== Macaca fascicularis EGM_11047 (Cytosolic fatty-acid binding proteins domain-containing protein) ==

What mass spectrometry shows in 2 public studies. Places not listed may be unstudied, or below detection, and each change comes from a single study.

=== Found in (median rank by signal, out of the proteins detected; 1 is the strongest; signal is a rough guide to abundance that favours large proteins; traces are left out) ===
- liver; rank 900 of 4300 (1 study)
- spinal cord; rank 1700 of 5200 (1 study)
- cerebral cortex; rank 2600 of 5300 (1 study)